## Drosophila melanogaster Ipp, Inositol polyphosphate 1-phosphatase [Q9VFP6]

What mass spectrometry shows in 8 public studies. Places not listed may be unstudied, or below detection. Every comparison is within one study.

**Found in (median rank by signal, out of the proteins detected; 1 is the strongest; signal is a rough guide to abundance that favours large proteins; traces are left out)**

- head	#1400 of 5300 (3 studies, 1200 to 1500)
- larva	#2600 of 5000 (1 study)
- prepupa	#4000 of 6900 (1 study)

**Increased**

- salm knockdown vs wild type — indirect flight muscles of adult Drosophila melanogaster — 3.6× (n=2)
- POLγ exonuclease-deficient mtDNA mutator vs tamas wild-type control — whole third instar Drosophila melanogaster larvae — 3× (n=4)
- Fl(2)d knockdown vs lacZ control knockdown — Drosophila S2R+ cells — quantified only in Fl(2)d knockdown (n=4)

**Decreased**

- heterozygous atg2 mutation vs mtDNA mutator alone — whole third instar Drosophila melanogaster larvae — 1.9× (n=4)

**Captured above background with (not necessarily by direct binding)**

- anti-BRP immunoprecipitation vs IgG control — immunoprecipitates from synaptosome preparations of adult Drosophila melanogaster heads — 18× (n=4)